Hpr1 Hpr1, Drosophila melanogaster

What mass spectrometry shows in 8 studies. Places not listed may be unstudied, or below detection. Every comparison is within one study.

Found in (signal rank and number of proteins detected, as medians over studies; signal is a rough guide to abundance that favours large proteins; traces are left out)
S2R+ cells — no. 1900 of 4200 (1 study)
prepupa — no. 3100 of 6900 (1 study)
head — no. 3300 of 5800 (2 studies, 3100 to 3500)

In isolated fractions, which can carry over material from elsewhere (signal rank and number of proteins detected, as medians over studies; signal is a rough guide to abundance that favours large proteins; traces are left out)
embryo, nucleus — no. 290 of 3600 (1 study)
embryo, nuclear matrix — no. 240 of 1300 (1 study)
Kc167 cells, nucleus — no. 1000 of 3600 (1 study)

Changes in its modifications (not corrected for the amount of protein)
K382 SUMOylation (diGly remnant on lysine) (Q9VNI8): ovaries of adult Drosophila melanogaster, Ni-affinity purified and K-GG enriched; 6xHis-SUMO-TR pull-down vs wild-type control pull-down: quantified only in His-SUMO (n=3)